pgi-1 – Glucose-6-phosphate isomerase, Neurospora crassa [Q7S986]

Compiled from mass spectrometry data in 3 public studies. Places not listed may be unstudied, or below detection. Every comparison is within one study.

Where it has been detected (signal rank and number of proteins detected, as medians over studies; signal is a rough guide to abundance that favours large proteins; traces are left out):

- mycelium	no. 51 of 3600 (1 study)
- conidia	no. 57 of 3600 (1 study)
- cultured cells	no. 240 of 3200 (2 studies, 53 to 430)